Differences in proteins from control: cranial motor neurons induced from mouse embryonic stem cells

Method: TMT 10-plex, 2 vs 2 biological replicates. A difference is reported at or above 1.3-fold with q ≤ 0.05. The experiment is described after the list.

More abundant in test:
gene_name,name,factor,q
Ddit3,DNA damage-inducible transcript 3 protein,2.5x,0.009
Ifrd1,Interferon-related developmental regulator 1,1.9x,0.03
Atf3,Cyclic AMP-dependent transcription factor ATF-3,1.8x,0.02
Zdhhc15,Palmitoyltransferase ZDHHC15,1.3x,0.04
Dennd4a,DENN/MADD domain-containing 4A,1.3x,0.05

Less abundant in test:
symbol,protein,factor,q
Fxyd7,FXYD domain-containing ion transport regulator 7,2.9x,0.009
Sncg,Gamma-synuclein,2.8x,0.02
Tmsb10,Thymosin beta-10,2.5x,0.02
Gap43,Neuromodulin,2.4x,0.009
Bcam,Basal cell adhesion molecule,2.4x,0.006
Nsg2,Neuronal vesicle trafficking-associated protein 2,2.4x,0.009
Ptma,Prothymosin alpha,2.4x,0.009
Jpt1,Jupiter microtubule associated homolog 1,2.3x,0.009
Mgarp,Protein MGARP,2.2x,0.01
Cntnap5a,Contactin-associated protein like 5-1,2.1x,0.04
Pkia,cAMP-dependent protein kinase inhibitor alpha,2.1x,0.01
Cadm3,Cell adhesion molecule 3,2.1x,0.009
Prrt2,Proline-rich transmembrane protein 2,2.1x,0.009
Palm,Paralemmin-1,2.1x,0.01
Hmga2,High mobility group protein HMGI-C,2.1x,0.02
Tceal5,Transcription elongation factor A protein-like 5,2x,0.01
Cend1,Cell cycle exit and neuronal differentiation protein 1,2x,0.02
Prnp,Major prion protein,2x,0.02
Hdgfl3,Hepatoma-derived growth factor-related protein 3,2x,0.05
Arl6ip4,ADP-ribosylation factor-like protein 6-interacting protein 4,2x,0.04
Hmgn2,Non-histone chromosomal protein HMG-17,2x,0.03
Ptms,Parathymosin,2x,0.02
L1cam,Neural cell adhesion molecule L1,2x,0.02
Ly6h,Lymphocyte antigen 6H,1.9x,0.009
Sdc3,Syndecan-3,1.9x,0.04
Creg2,Protein CREG2,1.9x,0.009
Rbmx,"RNA-binding motif protein, X chromosome",1.9x,0.03
Smap,Small acidic protein,1.9x,0.02
B230219D22Rik,UPF0461 protein C5orf24 homolog,1.9x,0.04
Serpini1,Neuroserpin,1.9x,0.01
Nucks1,Nuclear ubiquitous casein and cyclin-dependent kinase substrate 1,1.8x,0.05
Negr1,Neuronal growth regulator 1,1.8x,0.03
1700025G04Rik,Uncharacterized protein C1orf21 homolog,1.8x,0.03
Snap25,Synaptosomal-associated protein 25,1.8x,0.03
Khdrbs2,"KH domain-containing, RNA-binding, signal transduction-associated protein 2",1.8x,0.03
Nectin3,Nectin-3,1.8x,0.02
Gprin1,G protein-regulated inducer of neurite outgrowth 1,1.8x,0.02
Triap1,TP53-regulated inhibitor of apoptosis 1,1.8x,0.05
Arglu1,Arginine and glutamate-rich protein 1,1.8x,0.04
Ahnak2,AHNAK nucleoprotein 2,1.8x,0.03
Cemip,Cell migration-inducing and hyaluronan-binding protein,1.8x,0.04
Map6,Microtubule-associated protein 6,1.7x,0.02
Aqp8,Aquaporin-8,1.7x,0.03
Crtac1,Cartilage acidic protein 1,1.7x,0.04
Cycs,"Cytochrome c, somatic",1.7x,0.04
Tmem176b,Transmembrane protein 176B,1.7x,0.04
Tmeff2,Tomoregulin-2,1.7x,0.04
Pde2a,"cGMP-dependent 3',5'-cyclic phosphodiesterase",1.7x,0.03
Cirbp,Cold-inducible RNA-binding protein,1.7x,0.03
Basp1,Brain acid soluble protein 1,1.7x,0.03
Rbmxl1,"RNA binding motif protein, X-linked-like-1",1.7x,0.04
Atp2b4,Plasma membrane calcium-transporting ATPase 4,1.7x,0.04
Akap5,A-kinase anchor protein 5,1.7x,0.02
Cdh12,Cadherin-12,1.7x,0.03
Pym1,Partner of Y14 and mago,1.7x,0.03
Coa6,Cytochrome c oxidase assembly factor 6 homolog,1.7x,0.03
Btf3l4,Transcription factor BTF3 homolog 4,1.7x,0.03
Sarnp,SAP domain-containing ribonucleoprotein,1.7x,0.04
Msrb2,"Methionine-R-sulfoxide reductase B2, mitochondrial",1.6x,0.04
Stmn1,Stathmin,1.6x,0.04
Akap12,A-kinase anchor protein 12,1.6x,0.03
Rbm3,RNA-binding protein 3,1.6x,0.05
Lsamp,Limbic system-associated membrane protein,1.6x,0.02
Sumf2,Inactive C-alpha-formylglycine-generating enzyme 2,1.6x,0.03
Prph,Peripherin,1.6x,0.02
Slc24a2,Sodium/potassium/calcium exchanger 2,1.6x,0.03
Bnip3,BCL2/adenovirus E1B 19 kDa protein-interacting protein 3,1.6x,0.02
Dmtn,Dematin,1.6x,0.03
Plppr3,Phospholipid phosphatase-related protein type 3,1.6x,0.03
COA4,"Cytochrome c oxidase assembly factor 4 homolog, mitochondrial",1.6x,0.04
Mecp2,Methyl-CpG-binding protein 2,1.6x,0.04
Cbx1,Chromobox protein homolog 1,1.6x,0.04
Sub1,Activated RNA polymerase II transcriptional coactivator p15,1.6x,0.04
Stx12,Syntaxin-12,1.6x,0.04
Alyref,THO complex subunit 4,1.6x,0.04
Ctnnb1,Catenin beta-1,1.6x,0.03
Clu,Clusterin,1.6x,0.03
Sdf4,45 kDa calcium-binding protein,1.6x,0.04
Dync1i1,Cytoplasmic dynein 1 intermediate chain 1,1.6x,0.03
Epn2,Epsin-2,1.6x,0.04
Pja2,E3 ubiquitin-protein ligase Praja-2,1.6x,0.04
Parm1,Prostate androgen-regulated mucin-like protein 1 homolog,1.6x,0.05
Cmc1,COX assembly mitochondrial protein homolog,1.5x,0.04
S100a10,Protein S100-A10,1.5x,0.03
Cmc4,Cx9C motif-containing protein 4,1.5x,0.04
Bcl2l13,Bcl-2-like protein 13,1.5x,0.05
Cttn,Src substrate cortactin,1.5x,0.04
Cdv3,Protein CDV3,1.5x,0.05
Erc2,ERC protein 2,1.5x,0.02
Chchd4,Mitochondrial intermembrane space import and assembly protein 40,1.5x,0.05
Bmerb1,bMERB domain-containing protein 1,1.5x,0.03
Mllt11,Protein AF1q,1.5x,0.04
Ngfr,Tumor necrosis factor receptor superfamily member 16,1.5x,0.03
Znf580,Zinc finger protein 580,1.5x,0.04
Sobp,Sine oculis-binding protein homolog,1.5x,0.04
Gls,"Glutaminase kidney isoform, mitochondrial",1.5x,0.04
Mmp24,Matrix metalloproteinase-24,1.5x,0.03
Bag4,BAG family molecular chaperone regulator 4,1.5x,0.05
Cd81,CD81 antigen,1.5x,0.04
Stmn3,Stathmin-3,1.5x,0.05
Cacna1b,Voltage-dependent N-type calcium channel subunit alpha-1B,1.5x,0.03
Epha3,Ephrin type-A receptor 3,1.5x,0.05
Lrfn3,Leucine-rich repeat and fibronectin type-III domain-containing protein 3,1.5x,0.04
Reep5,Receptor expression-enhancing protein 5,1.5x,0.04
Nrxn1,Neurexin-1,1.5x,0.04
Pnisr,Arginine/serine-rich protein PNISR,1.5x,0.05
Sorcs3,VPS10 domain-containing receptor SorCS3,1.5x,0.03
Fam171a2,Protein FAM171A2,1.5x,0.03
Cadm1,Cell adhesion molecule 1,1.5x,0.04
Pcdh1,Protocadherin 1,1.5x,0.03
Cd55,"Complement decay-accelerating factor, GPI-anchored",1.5x,0.03
Mcam,Cell surface glycoprotein MUC18,1.5x,0.03
Shisa7,Protein shisa-7,1.5x,0.04
Efnb3,Ephrin-B3,1.5x,0.03
Bdh1,"D-beta-hydroxybutyrate dehydrogenase, mitochondrial",1.5x,0.04
Sptan1,"Spectrin alpha chain, non-erythrocytic 1",1.5x,0.03
Scn1b,Sodium channel regulatory subunit beta-1,1.5x,0.03
Efnb1,Ephrin-B1,1.5x,0.03
Gabbr1,Gamma-aminobutyric acid type B receptor subunit 1,1.4x,0.04
Podxl2,Podocalyxin-like protein 2,1.4x,0.04
Cd200,OX-2 membrane glycoprotein,1.4x,0.03
Sh3kbp1,SH3 domain-containing kinase-binding protein 1,1.4x,0.05
P4htm,Transmembrane prolyl 4-hydroxylase,1.4x,0.04
Pcdhb19,Protocadherin beta 19,1.4x,0.03
Ank1,Ankyrin-1,1.4x,0.04
Gatd3,"Glutamine amidotransferase-like class 1 domain-containing protein 3, mitochondrial",1.4x,0.05
Slc4a8,Electroneutral sodium bicarbonate exchanger 1,1.4x,0.04
Sptbn1,"Spectrin beta chain, non-erythrocytic 1",1.4x,0.03
Paip2,Polyadenylate-binding protein-interacting protein 2,1.4x,0.05
Slc24a3,Sodium/potassium/calcium exchanger 3,1.4x,0.05
Tenm1,Teneurin-1,1.4x,0.04
Ptdss1,Phosphatidylserine synthase 1,1.4x,0.04
Plcb1,"1-phosphatidylinositol 4,5-bisphosphate phosphodiesterase beta-1",1.4x,0.04
App,Amyloid-beta precursor protein,1.4x,0.04
Plekhd1,Pleckstrin homology domain-containing family D member 1,1.4x,0.03
Gpr137c,G protein-coupled receptor 137C,1.4x,0.03
Tstd3,Thiosulfate sulfurtransferase/rhodanese-like domain-containing protein 3,1.4x,0.05
Tmem141,Transmembrane protein 141,1.4x,0.05
Olfm1,Noelin,1.4x,0.04
Igsf21,Immunoglobulin superfamily member 21,1.4x,0.03
Sh3bgrl3,SH3 domain-binding glutamic acid-rich-like protein 3,1.4x,0.04
Rnf170,E3 ubiquitin-protein ligase RNF170,1.4x,0.04
Nectin1,Nectin-1,1.4x,0.04
Slc5a7,High affinity choline transporter 1,1.4x,0.04
Nectin2,Nectin-2,1.4x,0.04
Epb41l3,Band 4.1-like protein 3,1.4x,0.04
Clgn,Calmegin,1.4x,0.04
Ptdss2,Phosphatidylserine synthase 2,1.4x,0.04
Kcnq2,Potassium voltage-gated channel subfamily KQT member 2,1.4x,0.05
Tle5,TLE family member 5,1.3x,0.05
Adgrl2,Adhesion G protein-coupled receptor L2,1.3x,0.04
Prdx3,"Thioredoxin-dependent peroxide reductase, mitochondrial",1.3x,0.05
Pcdhgc3,Protocadherin gamma C3,1.3x,0.04
Hras,,1.3x,0.04
Hcn4,Potassium/sodium hyperpolarization-activated cyclic nucleotide-gated channel 4,1.3x,0.04
Ankrd46,Ankyrin repeat domain-containing protein 46,1.3x,0.05
Gng2,Guanine nucleotide-binding protein G(I)/G(S)/G(O) subunit gamma-2,1.3x,0.05
Pet100,"Protein PET100 homolog, mitochondrial",1.3x,0.05
Gdi1,Rab GDP dissociation inhibitor alpha,1.3x,0.05

The comparison: cyclopiazonic acid (36 h) vs untreated. Cranial motor neurons were made from mouse embryonic stem cells by induced expression of Ngn2, Isl1 and Phox2a. They were exposed to cyclopiazonic acid or left untreated for 36 hours. Cyclopiazonic acid inhibits the SERCA pump that loads calcium into the endoplasmic reticulum, which impairs protein folding there and activates the unfolded protein response, a model of the misfolding stress seen in ALS.

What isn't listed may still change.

The increases include CHOP (Ddit3) and Atf3, core effectors of the integrated stress response downstream of ER stress. Many of the decreases are in neuronal growth and axon proteins such as Gap43, gamma-synuclein, L1cam and peripherin, and in small abundant proteins like prothymosin alpha and thymosin beta-10 that also decline as untreated cultures age. Some of the loss may therefore reflect neurite retraction or loss of neurons under stress, not lower expression within surviving cells.